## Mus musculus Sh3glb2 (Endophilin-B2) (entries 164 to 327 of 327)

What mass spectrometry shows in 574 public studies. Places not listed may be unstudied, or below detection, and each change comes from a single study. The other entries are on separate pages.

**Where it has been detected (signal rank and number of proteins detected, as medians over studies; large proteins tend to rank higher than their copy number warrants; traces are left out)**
- splenic red pulp macrophages [#2700 of 6400 (1 study)]
- mIMCD-3 cells [#2400 of 5100 (2 studies, 2000 to 2900)]
- tenocytes [#2700 of 6200 (1 study)]
- Ba/F3 cells [#2500 of 5300 (2 studies, 2000 to 3000)]
- cancer-associated fibroblasts [#2600 of 5500 (1 study)]
- LM3 cells [#2700 of 5800 (1 study)]
- neural stem cells [#2800 of 6500 (2 studies, 2700 to 2900)]
- cardiomyocytes [#2700 of 5800 (2 studies, 1500 to 3800)]
- MIN6 cells [#2700 of 5600 (2 studies, 1600 to 3700)]
- inhibitory forebrain neurons [#2200 of 3800 (1 study)]
- activated CD4+ T cells [#2500 of 4600 (2 studies, 2200 to 2700)]
- CLU177 cells [#2300 of 4100 (1 study)]
- soleus muscle [#2500 of 4900 (4 studies, 710 to 2800)]
- sublingual gland [#2300 of 3900 (1 study)]
- C2C12 myotubes [#2200 of 3800 (3 studies, 2100 to 3300)]
- blood myeloid cells [#2800 of 6000 (1 study)]
- liver [#2800 of 5800 (42 studies, middle half 2500 to 3500)]
- blood basophils [#2300 of 3700 (1 study)]
- CD8+ T cells [#3100 of 6700 (11 studies, middle half 2300 to 3500)]
- femur [#3000 of 6200 (1 study)]
- reprogrammed hepatocytes [#2300 of 3800 (1 study)]
- bone marrow-derived dendritic cells [#2200 of 3200 (1 study)]
- posterior presomitic mesoderm [#3300 of 7400 (1 study)]
- cytotoxic T cells [#3100 of 6600 (5 studies, 2700 to 3800)]
- spleen B cells [#2900 of 5900 (2 studies, 2800 to 3100)]
- MH22a cells [#3000 of 6300 (1 study)]
- RAW264.7 cells [#2900 of 5700 (2 studies, 2200 to 3600)]
- AML cells [#2900 of 5600 (1 study)]
- neuroblastoma tumor [#3600 of 8200 (2 studies, 3400 to 3800)]
- peritoneal macrophages [#3300 of 6800 (1 study)]
- anterior presomitic mesoderm [#3400 of 7500 (1 study)]
- ovary [#3300 of 6900 (2 studies, 3100 to 3500)]
- NIH-3T3 cells [#2800 of 4900 (5 studies, 2200 to 3300)]
- Hoxb8 progenitor cells [#2800 of 4800 (1 study)]
- forearm bone [#3200 of 6400 (1 study)]
- gastric epithelial cells [#2700 of 4400 (1 study)]
- lung adenocarcinoma cells [#3000 of 5500 (1 study)]
- N9 microglia [#3200 of 6300 (1 study)]
- quadriceps muscle [#2600 of 4000 (1 study)]
- embryonic cerebral cortex [#3200 of 6200 (2 studies, 2900 to 3500)]
- J774A.1 cells [#3200 of 5900 (1 study)]
- embryo head [#3500 of 7400 (1 study)]
- activated B cells [#3600 of 7800 (2 studies, 3600 to 3700)]
- somites [#3600 of 7500 (1 study)]
- pancreas [#3600 of 7400 (2 studies, 2700 to 4400)]
- gastrocnemius muscle [#2700 of 4100 (3 studies, 2200 to 3500)]
- colon epithelium (Mus musculus with Citrobacter rodentium) [#3300 of 6300 (1 study)]
- embryonic stem cells [#3200 of 5700 (13 studies, middle half 2900 to 3300)]
- primary myoblasts [#3200 of 6000 (1 study)]
- kidney [#3400 of 6600 (13 studies, middle half 2700 to 3600)]
- pelvis [#3300 of 6100 (1 study)]
- proximal colon [#3300 of 5900 (1 study)]
- gastruloids [#2800 of 4400 (1 study)]
- distal colon [#3300 of 6000 (1 study)]
- blastocyst [#3100 of 5200 (2 studies, 2600 to 3600)]
- calvaria [#2900 of 4600 (1 study)]
- alveolar macrophages [#2800 of 4000 (1 study)]
- intestinal epithelial cells [#3700 of 7300 (1 study)]
- Th17 cells [#3400 of 6000 (1 study)]
- muscle stem cells [#3400 of 5900 (2 studies, 2300 to 4500)]
- brain endothelial cells [#3300 of 5500 (3 studies, 3000 to 3500)]
- NSC-34 cells [#3500 of 6300 (1 study)]
- immortalized macrophages [#3200 of 4900 (1 study)]
- spinal cord stem cell cultures [#3200 of 4900 (1 study)]
- blood progenitor cells [#4200 of 8300 (1 study)]
- liver-recruited macrophages [#3200 of 4600 (1 study)]
- colon (Mus musculus with Citrobacter rodentium) [#3300 of 4700 (1 study)]
- ileum [#3800 of 6100 (1 study)]
- primary hepatocytes [#3400 of 4900 (2 studies, 3300 to 3500)]
- preosteoclasts [#3700 of 5600 (1 study)]
- kidney tubules [#4100 of 6600 (1 study)]
- head [#3900 of 5800 (1 study)]
- E0771 cells [#4000 of 6000 (1 study)]
- round spermatids [#4500 of 7000 (1 study)]
- hepatocytes [#4900 of 7600 (3 studies, 2100 to 5100)]
- IMG microglial cells [#5500 of 8300 (1 study)]
- spinal cord macrophages [#5500 of 8400 (1 study)]

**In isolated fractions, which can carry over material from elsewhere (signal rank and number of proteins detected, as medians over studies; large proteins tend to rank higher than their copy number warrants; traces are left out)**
- hippocampus, cytosol [#530 of 7800 (1 study)]
- cortical neuron neurites, neurites [#420 of 4500 (1 study)]
- brain, synaptoneurosomes [#420 of 4300 (1 study)]
- hippocampus, FACS-sorted mossy fiber synaptosomes [#340 of 2400 (1 study)]
- cerebral cortex, synaptosomes [#600 of 6400 (2 studies, 540 to 650)]
- striatum synaptosomes, synaptosomes [#380 of 2500 (1 study)]
- synaptosomes [#380 of 2300 (2 studies, 330 to 430)]
- cerebral cortex, cytosol [#720 of 8200 (1 study)]
- retina, membranes [#550 of 4200 (1 study)]
- frontal cortex, synaptosomes [#450 of 2800 (1 study)]
- brain, synaptosomes [#380 of 1800 (1 study)]
- striatum, synaptosomes [#820 of 7800 (1 study)]
- brain, mitochondria [#530 of 2700 (2 studies, 420 to 640)]
- hippocampus, synaptosomes [#650 of 3900 (6 studies, 160 to 780)]
- brain, synaptic vesicles [#590 of 3100 (1 study)]
- hippocampus, soluble fraction [#420 of 1500 (1 study)]
- cortical neuron soma, soma [#830 of 5800 (1 study)]
- hippocampus, P2 membrane fraction [#640 of 2900 (1 study)]
- inferior colliculus, synaptosome-enriched P2 fraction [#920 of 4700 (1 study)]
- cerebral cortex, synaptoneurosomes [#1000 of 5500 (2 studies, 650 to 1400)]
- cerebellum, synaptic membranes [#860 of 3000 (1 study)]
- brain, membranes [#1100 of 3900 (3 studies, 800 to 1200)]
- lung, nuclear extract [#1600 of 7400 (1 study)]
- heart, membranes [#1300 of 4900 (1 study)]
- brain microvessels, microvascular fragments [#2000 of 9100 (1 study)]
- bone marrow, membranes [#2100 of 8900 (1 study)]
- kidney, nuclear extract [#1900 of 7200 (1 study)]
- bone marrow, cytoplasm [#2200 of 8000 (1 study)]

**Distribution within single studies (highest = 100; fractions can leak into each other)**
- mesangial cells 100, glomerular endothelial cells 36, podocytes 24
- brain 100, liver 15, kidney 14
- 4-cell embryo 100, late 1-cell embryo 94, late 2-cell embryo 92, MII oocytes 86, down to blastocyst 24
- cultured microglia 100, BV-2 cells 65, microglia 45
- brain 100, kidney 17, liver 15
- brain 100, gonadal adipose tissue 59, subcutaneous white adipose tissue 51, heart 16, down to small intestine 4
- dorsal spinal cord 100, dorsal root ganglion 38, sciatic nerve 33, paw skin 14
- fractions of neural stem cells: whole 100, cytosol 52, nucleus 31

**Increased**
- mTOR inhibitor (5 days) vs normal E4.5 [single pre-implantation mouse embryos]: 1.5-fold (n=4)
- 4 weeks vs 1 week of age [brain of C57BL/6J mice]: 2.9-fold (n=9)
- DSS colitis day 80 vs healthy [decellularized extracellular matrix of colon from mice]: 2.1-fold (n=5)
- MC38 liver metastases vs intact liver [decellularized and ECM-enriched liver of C57BL/6 mice]: 5-fold (n=4)
- advanced NASH (fibrotic) vs normal [liver of mice]: 1.7-fold (n=8)
- hepatocyte-specific Atg7 knockout vs control [cytoplasmic fraction of livers from 3-month-old C57BL/6 mice]: 1.9-fold

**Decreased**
- Lactobacillus reuteri lysate vs untreated, day 8 of differentiation [3T3-L1 adipocytes differentiated in culture]: 3.2-fold (n=4)
- activated vs naive [primary B cells from mouse lymph nodes]: 1.8-fold (n=3)
- LPS and IL-4 (24 h) vs naive [CD19+ B cells sorted from lymph nodes of adult C57BL/6 mice]: 1.5-fold (n=3)
- TLR9 ligand added vs none, in Rock1 knockout B cells stimulated with anti-IgM and anti-CD40 [splenic CD23+ B cells from mice, purified and stimulated in vitro]: 1.3-fold (n=4)
- anti-CD40 + IL-4 (40 h) vs naive [B cells purified from lymph nodes of adult C57BL/6 mice]: 1.8-fold (n=3)
- anti-IgM (40 h) vs naive [B cells purified from lymph nodes of adult C57BL/6 mice]: 1.7-fold (n=3)
- anti-IgM + anti-CD40 (40 h) vs naive [B cells purified from lymph nodes of adult C57BL/6 mice]: 1.9-fold (n=3)
- anti-IgM + anti-CD40 + IL-4 (40 h) vs naive [B cells purified from lymph nodes of adult C57BL/6 mice]: 1.9-fold (n=3)
- anti-IgM + IL-4 (40 h) vs naive [B cells purified from lymph nodes of adult C57BL/6 mice]: 1.7-fold (n=3)
- blastocyst vs full-grown oocyte [blastocysts from C57BL/6J female x PWK/PhJ male mice, cultured in vitro from 8-cell embryos vs full-grown oocytes of C57BL/6J female mice]: 61-fold (n=2)
- methyl beta-cyclodextrin (6 h) vs vehicle [membrane fraction of bone marrow cells from INR leukemic mice cultured ex vivo]: 1.5-fold (n=3)
- amyloid plaques of APPPS1-21 mice vs regions of non-transgenic littermates [laser-microdissected brain tissue regions of mice]: 1.7-fold (n=6)
- CD3/CD28 stimulation for 48 h vs not stimulated, Foxk1 knockout [CD8+ T cells from wild-type mice]: 1.5-fold (n=4)
- wild-type C. rodentium-attached cells (6 dpi) vs uninfected [EpCAM+ colonic epithelial cells sorted from distal colon of C57BL/6 mice]: 1.6-fold (n=3)
- CRM12 C. rodentium-attached cells (6 dpi) vs uninfected [EpCAM+ colonic epithelial cells sorted from distal colon of C57BL/6 mice]: 1.8-fold (n=3)
- CYLD-deficient vs wild-type, day 3 of reprogramming [mouse embryonic fibroblasts and early iPSC colonies during reprogramming with Yamanaka factors]: 1.7-fold (n=3)
- CYLD-deficient vs wild-type, day 4 of reprogramming [mouse embryonic fibroblasts and early iPSC colonies during reprogramming with Yamanaka factors]: 2.3-fold (n=3)
- 2iL to serum/LIF for 3 days vs 2iL [mouse E14Tg2a embryonic stem cells]: 1.7-fold (n=3)
- 8 weeks high-fat diet vs 8 weeks regular chow [epididymal visceral white adipose tissue of mice]: 3.1-fold (n=5)
- 4 weeks high-fat diet then 4 weeks chow vs 8 weeks regular chow [epididymal visceral white adipose tissue of mice]: 5-fold (n=5)
- medium from Atg7 knockout adipocytes vs medium from wild type adipocytes, both on high-fat diet [medium conditioned for 24 h by gonadal white adipose tissue adipocytes from high-fat-diet-fed mice]: 1.6-fold (n=4)
- osmotic stress (sucrose 450 mosm/L, 24 h) vs control medium, both mock transfected [mouse embryonic fibroblast (MEF) cells]: 1.9-fold (n=5)
- osmotic stress (sucrose 450 mosm/L, 24 h) vs control medium, both Bpgm knockdown [mouse embryonic fibroblast (MEF) cells]: 1.8-fold (n=5)
- 8F mini-oocytes (day 21) vs in vivo fully grown oocytes [oocyte-like cells (mini-oocytes) induced in culture from mouse embryonic stem cells vs fully grown oocytes collected from ovaries of mice]: 1.7-fold (n=3)
- glutamatergic neuron-specific Fbxo7 knockout vs wild type [synaptic membrane fraction from striatum of mice]: 1.7-fold (n=3)

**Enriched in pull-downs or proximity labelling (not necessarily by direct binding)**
- 10 µM sterculic acid vs vehicle, no LPS [streptavidin pull-downs of biotin-tetrazine clicked proteins from mouse DC2.4 dendritic cells]: 2.6-fold (n=3)
- 10 µM sterculic acid vs vehicle, both after 100 ng/mL LPS for 24 h [streptavidin pull-downs of biotin-tetrazine clicked proteins from mouse DC2.4 dendritic cells]: 3-fold (n=3)
- APEX2 labeling vs APEX2-negative control [streptavidin pull-downs from medial forebrain bundle of adult mice with APEX2 expressed in dopaminergic neurons]: 2.8-fold (n=4)
- Advillin-Cre TurboID vs Cre-negative control, both given biotin water [streptavidin pull-downs from plantar paw skin of adult mice fed biotin water]: quantified only in TurboID peripheral terminals (n=9)
- APEX2 labeling vs APEX2-negative control [streptavidin pull-downs from striatum of adult mice with APEX2 expressed in dopaminergic neurons]: 11-fold (n=4)

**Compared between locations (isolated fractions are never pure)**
- isolated brain endothelial cells vs full brain tissue [Mus musculus]: 9.5-fold lower (n=4)
- cerebellum vs hippocampus, males [Mus musculus synaptic membranes]: 1.6-fold higher (n=4)
- dorsal spinal cord vs dorsal root ganglia [Mus musculus]: 2.7-fold higher (n=6)
- kidney vs brain [Mus musculus]: 7.1-fold lower (n=2)
- kidney vs brain [Mus musculus]: 5.9-fold lower (n=2)
- kidney vs liver, ZT7 [Mus musculus nuclear extract]: 1.5-fold higher (n=3)
- liver vs brain [Mus musculus]: 6.5-fold lower (n=2)
- liver vs brain [Mus musculus]: 6.7-fold lower (n=2)
- lung vs liver, ZT7 [Mus musculus nuclear extract]: 2-fold higher (n=3)
- mesangial cells vs endothelial cells [Mus musculus]: 2.8-fold higher (n=5)
- nucleus vs whole cell input [mouse neural stem cells]: 2.6-fold lower (n=4)
- thymus vs spleen [Mus musculus]: 1.5-fold higher (n=3)

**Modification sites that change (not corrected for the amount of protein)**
- S10 phosphorylation (Q8R3V5): antimycin A vs untreated, both insulin-stimulated [mouse 3T3-L1 adipocytes differentiated in culture]: 6.6-fold higher (n=4)
- S400 phosphorylation (Q8R3V5): dexamethasone vs untreated, both insulin-stimulated [mouse 3T3-L1 adipocytes differentiated in culture]: 1.9-fold lower (n=4)
- S400 phosphorylation (Q8R3V5): dexamethasone vs untreated, both unstimulated [mouse 3T3-L1 adipocytes differentiated in culture]: 1.6-fold lower (n=4)